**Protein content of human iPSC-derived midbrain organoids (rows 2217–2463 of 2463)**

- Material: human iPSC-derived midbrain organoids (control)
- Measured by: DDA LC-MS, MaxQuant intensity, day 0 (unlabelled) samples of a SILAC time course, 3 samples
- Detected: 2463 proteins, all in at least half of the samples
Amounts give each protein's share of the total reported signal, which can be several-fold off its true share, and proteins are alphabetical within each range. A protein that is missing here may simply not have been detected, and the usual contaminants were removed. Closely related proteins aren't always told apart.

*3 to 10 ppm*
symbol	protein_name
ABCF1	ATP-binding cassette sub-family F member 1
ACAA2	3-ketoacyl-CoA thiolase, mitochondrial
ACADSB	Short/branched chain specific acyl-CoA dehydrogenase, mitochondrial
ADGRL1	Adhesion G protein-coupled receptor L1
AFG3L2	Mitochondrial inner membrane m-AAA protease component AFG3L2
AGO2	Protein argonaute-2
ALAD	Delta-aminolevulinic acid dehydratase
APC	Adenomatous polyposis coli protein
AQR	RNA helicase aquarius
ARFIP2	Arfaptin-2
ARHGAP23	Rho GTPase-activating protein 23
ATL2	Atlastin-2
ATP8A1	Phospholipid-transporting ATPase IA
BABAM2	BRISC and BRCA1-A complex member 2
BCL2L13	Bcl-2-like protein 13
BRCC3	Lys-63-specific deubiquitinase BRCC36
C11orf68	UPF0696 protein C11orf68
CACNB3/CACNB1/CACNB2	Voltage-dependent L-type calcium channel subunit beta-3
CAMKK2	Calcium/calmodulin-dependent protein kinase kinase 2
CAMLG	Guided entry of tail-anchored proteins factor CAMLG
CDK11A/CDK11B	Cyclin-dependent kinase 11A
CELSR3	Cadherin EGF LAG seven-pass G-type receptor 3
CHD3	Chromodomain-helicase-DNA-binding protein 3
CHERP	Calcium homeostasis endoplasmic reticulum protein
CHMP4A	Charged multivesicular body protein 4a
CHMP7	Charged multivesicular body protein 7
CIZ1	Cip1-interacting zinc finger protein
CLCC1	Chloride channel CLIC-like protein 1
CLN5	Bis(monoacylglycero)phosphate synthase CLN5
CLPB	Mitochondrial disaggregase
COL6A3	Collagen alpha-3(VI) chain
CPSF2	Cleavage and polyadenylation specificity factor subunit 2
CSNK1E/CSNK1D	Casein kinase I isoform epsilon
CTIF	CBP80/20-dependent translation initiation factor
CTPS2	CTP synthase 2
DAD1	Dolichyl-diphosphooligosaccharide--protein glycosyltransferase subunit DAD1
DHX30	ATP-dependent RNA helicase DHX30
DIRAS2	GTP-binding protein Di-Ras2
DNAJA3	DnaJ homolog subfamily A member 3, mitochondrial
DNAJC3	DnaJ homolog subfamily C member 3
DPM1	Dolichol-phosphate mannosyltransferase subunit 1
DRG1	Developmentally-regulated GTP-binding protein 1
DUT	Deoxyuridine 5'-triphosphate nucleotidohydrolase, mitochondrial
EIF2B2	Translation initiation factor eIF2B subunit beta
EIF2B3	Translation initiation factor eIF2B subunit gamma
EIF2B4	Translation initiation factor eIF2B subunit delta
ELMO2	Engulfment and cell motility protein 2
EXOSC4	Exosome complex component RRP41
FDXR	NADPH:adrenodoxin oxidoreductase, mitochondrial
FGD4	FYVE, RhoGEF and PH domain-containing protein 4
FIBP	Acidic fibroblast growth factor intracellular-binding protein
FKBP10	Peptidyl-prolyl cis-trans isomerase FKBP10
FKBP15	FK506-binding protein 15
GABRB3/GABRB1/GABRB2	Gamma-aminobutyric acid receptor subunit beta-3
GDF11	Growth/differentiation factor 11
GMFB	Glia maturation factor beta
GSTO1	Glutathione S-transferase omega-1
HOMER1	Homer protein homolog 1
HSD17B8	(3R)-3-hydroxyacyl-CoA dehydrogenase
HTRA2	Serine protease HTRA2, mitochondrial
IFT27	Intraflagellar transport protein 27 homolog
INTS3	Integrator complex subunit 3
KALRN	Kalirin
KYAT1	Kynurenine--oxoglutarate transaminase 1
LHPP	Phospholysine phosphohistidine inorganic pyrophosphate phosphatase
LIG3	DNA ligase 3
LYPLA2	Acyl-protein thioesterase 2
MACROD2	ADP-ribose glycohydrolase MACROD2
MAP2K6	Dual specificity mitogen-activated protein kinase kinase 6
MBD3	Methyl-CpG-binding domain protein 3
MBLAC2	Acyl-coenzyme A thioesterase MBLAC2
MCAM	Cell surface glycoprotein MUC18
MIA3	Transport and Golgi organization protein 1 homolog
MID1	E3 ubiquitin-protein ligase Midline-1
MMUT	Methylmalonyl-CoA mutase, mitochondrial
MPDU1	Mannose-P-dolichol utilization defect 1 protein
MRPS27	Small ribosomal subunit protein mS27
MSH6	DNA mismatch repair protein Msh6
NAA10	N-alpha-acetyltransferase 10
NCK1	SH2/SH3 adapter protein NCK1
NDUFA8	NADH dehydrogenase [ubiquinone] 1 alpha subcomplex subunit 8
NDUFB10	NADH dehydrogenase [ubiquinone] 1 beta subcomplex subunit 10
NDUFS8	NADH dehydrogenase [ubiquinone] iron-sulfur protein 8, mitochondrial
NLGN4X/NLGN4Y	Neuroligin-4, X-linked
NRDC	Nardilysin
NUDT1	Oxidized purine nucleoside triphosphate hydrolase
NUDT16L1	Tudor-interacting repair regulator protein
NUP160	Nuclear pore complex protein Nup160
NUP98	Nuclear pore complex protein Nup98-Nup96
NXF1	Nuclear RNA export factor 1
PALS2	Protein PALS2
PAXX	Protein PAXX
PCDHGB6	Protocadherin gamma-B6
PDE4B	3',5'-cyclic-AMP phosphodiesterase 4B
PDHX	Pyruvate dehydrogenase protein X component, mitochondrial
PDP1	[Pyruvate dehydrogenase [acetyl-transferring]]-phosphatase 1, mitochondrial
PEX11B	Peroxisomal membrane protein 11B
PIGU	GPI-anchor transamidase component PIGU
PIP4K2C	Phosphatidylinositol 5-phosphate 4-kinase type-2 gamma
PITPNC1	Cytoplasmic phosphatidylinositol transfer protein 1
PLOD1	Procollagen-lysine,2-oxoglutarate 5-dioxygenase 1
PLXNA4	Plexin-A4
POU3F3/POU3F1	POU domain, class 3, transcription factor 3
PPP1R9A	Neurabin-1
PPP4R1	Serine/threonine-protein phosphatase 4 regulatory subunit 1
PPP4R3A	Serine/threonine-protein phosphatase 4 regulatory subunit 3A
PRCC	Proline-rich protein PRCC
PRKCA	Protein kinase C alpha type
PRMT6	Protein arginine N-methyltransferase 6
PSMD10	26S proteasome non-ATPase regulatory subunit 10
PSMG1	Proteasome assembly chaperone 1
RAB12	Ras-related protein Rab-12
RALB	Ras-related protein Ral-B
RALGAPA1	Ral GTPase-activating protein subunit alpha-1
RAP2B	Ras-related protein Rap-2b
RBM17	Splicing factor 45
RBM22	Pre-mRNA-splicing factor RBM22
RBSN	Rabenosyn-5
REEP5	Receptor expression-enhancing protein 5
RETREG3	Reticulophagy regulator 3
RMDN3	Regulator of microtubule dynamics protein 3
RPL13A	Large ribosomal subunit protein uL13
RRM2B	Ribonucleoside-diphosphate reductase subunit M2 B
RUFY1	RUN and FYVE domain-containing protein 1
SAMHD1	Deoxynucleoside triphosphate triphosphohydrolase SAMHD1
SARS2	Serine--tRNA ligase, mitochondrial
SELENOH	Selenoprotein H
SGTB	Small glutamine-rich tetratricopeptide repeat-containing protein beta
SH3BP5L	SH3 domain-binding protein 5-like
SLC8A2	Sodium/calcium exchanger 2
SLK	STE20-like serine/threonine-protein kinase
SMG9	Nonsense-mediated mRNA decay factor SMG9
SMYD5	Protein-lysine N-trimethyltransferase SMYD5
SNX3	Sorting nexin-3
SPART	Spartin
SPAST	Spastin
SPNS1	Protein spinster homolog 1
SRP54	Signal recognition particle subunit SRP54
STX4	Syntaxin-4
SUMF2	Inactive C-alpha-formylglycine-generating enzyme 2
SUMO1/SUMO1P1	Small ubiquitin-related modifier 1
TAGLN2	Transgelin-2
TANC2	Protein TANC2
TBL2	Transducin beta-like protein 2
TMEFF1	Tomoregulin-1
TOM1	Target of Myb1 membrane trafficking protein
TOMM40	Mitochondrial import receptor subunit TOM40 homolog
TOR1AIP1	Torsin-1A-interacting protein 1
TPM1	Tropomyosin alpha-1 chain
TRIM24	Transcription intermediary factor 1-alpha
TSC2	Tuberin
TTYH1	Protein tweety homolog 1
UBE4A	Ubiquitin conjugation factor E4 A
UBXN6	UBX domain-containing protein 6
UMPS	Uridine 5'-monophosphate synthase
UQCC2	Ubiquinol-cytochrome c reductase complex assembly factor 2
VASP	Vasodilator-stimulated phosphoprotein
VPS11	Vacuolar protein sorting-associated protein 11 homolog
VPS36	Vacuolar protein-sorting-associated protein 36
VPS37B	Vacuolar protein sorting-associated protein 37B
VPS51	Vacuolar protein sorting-associated protein 51 homolog
WASF3	Actin-binding protein WASF3
WBP2	WW domain-binding protein 2
WDR26	WD repeat-containing protein 26
WNK1	Serine/threonine-protein kinase WNK1
XRCC1	DNA repair protein XRCC1
XRN2	5'-3' exoribonuclease 2
ZC3H4	Zinc finger CCCH domain-containing protein 4

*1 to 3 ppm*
gene_name	name
AGPAT1	1-acyl-sn-glycerol-3-phosphate acyltransferase alpha
AGTPBP1	Cytosolic carboxypeptidase 1
AP3B1	AP-3 complex subunit beta-1
ARB2A	Cotranscriptional regulator ARB2A
ATP6V1F	V-type proton ATPase subunit F
CC2D1A	Coiled-coil and C2 domain-containing protein 1A
CHGB	Secretogranin-1
CHL1	Neural cell adhesion molecule L1-like protein
CMBL	Carboxymethylenebutenolidase homolog
CNOT9	CCR4-NOT transcription complex subunit 9
COG3	Conserved oligomeric Golgi complex subunit 3
CTSA	Lysosomal protective protein
DAAM1	Disheveled-associated activator of morphogenesis 1
DAB2IP	Disabled homolog 2-interacting protein
DDX3Y	ATP-dependent RNA helicase DDX3Y
DICER1	Endoribonuclease Dicer
DOCK3	Dedicator of cytokinesis protein 3
DPCD	Protein DPCD
FAM120A	Constitutive coactivator of PPAR-gamma-like protein 1
FAM98A	Protein FAM98A
FLAD1	FAD synthase
FLII	Protein flightless-1 homolog
FLNB	Filamin-B
FNTA	Protein farnesyltransferase/geranylgeranyltransferase type-1 subunit alpha
GABRA3	Gamma-aminobutyric acid receptor subunit alpha-3
GBF1	Golgi-specific brefeldin A-resistance guanine nucleotide exchange factor 1
GMIP	GEM-interacting protein
INPP5F	Phosphatidylinositide phosphatase SAC2
IQGAP1	Ras GTPase-activating-like protein IQGAP1
IRF2BP1	Interferon regulatory factor 2-binding protein 1
JAKMIP1	Janus kinase and microtubule-interacting protein 1
KIF3C	Kinesin-like protein KIF3C
KRT18	Keratin, type I cytoskeletal 18
MBD1	Methyl-CpG-binding domain protein 1
NAA50	N-alpha-acetyltransferase 50
NFYC	Nuclear transcription factor Y subunit gamma
OS9	Protein OS-9
PCDH9	Protocadherin-9
PDLIM5	PDZ and LIM domain protein 5
PDS5A	Sister chromatid cohesion protein PDS5 homolog A
PIK3R1	Phosphatidylinositol 3-kinase regulatory subunit alpha
PJA2	E3 ubiquitin-protein ligase Praja-2
POLDIP2	Polymerase delta-interacting protein 2
PPIH	Peptidyl-prolyl cis-trans isomerase H
PPIP5K2	Inositol hexakisphosphate and diphosphoinositol-pentakisphosphate kinase 2
PRPSAP1	Phosphoribosyl pyrophosphate synthase-associated protein 1
PRRC2A	Protein PRRC2A
PRRC2B	Protein PRRC2B
PTGFRN	Prostaglandin F2 receptor negative regulator
PTGR2	Prostaglandin reductase 2
RELA	Transcription factor p65
RPL10/RPL10L	Large ribosomal subunit protein uL16
RPL18	Large ribosomal subunit protein eL18
RPL38	Large ribosomal subunit protein eL38
SCUBE1/SCUBE2	Signal peptide, CUB and EGF-like domain-containing protein 1
SCYL1	N-terminal kinase-like protein
SEC24A	Protein transport protein Sec24A
SEC61A1	Protein transport protein Sec61 subunit alpha isoform 1
SELENBP1	Methanethiol oxidase
SEPTIN8	Septin-8
SKIC3	Superkiller complex protein 3
SLC27A3	Long-chain fatty acid transport protein 3
SLC39A6	Zinc transporter ZIP6
SNX5	Sorting nexin-5
STAT5B/STAT5A	Signal transducer and activator of transcription 5B
STK32C	Serine/threonine-protein kinase 32C
SUCLG2	Succinate--CoA ligase [GDP-forming] subunit beta, mitochondrial
SYN2	Synapsin-2
TBC1D13	TBC1 domain family member 13
TENM2	Teneurin-2
TENM4	Teneurin-4
TERF2	Telomeric repeat-binding factor 2
TOP1	DNA topoisomerase 1
TTC19	Tetratricopeptide repeat protein 19, mitochondrial
VPS4B	Vacuolar protein sorting-associated protein 4B
WFS1	Wolframin
XKR7	XK-related protein 7
ZNF512	Zinc finger protein 512

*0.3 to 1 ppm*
gene	protein
PPP4R2	Serine/threonine-protein phosphatase 4 regulatory subunit 2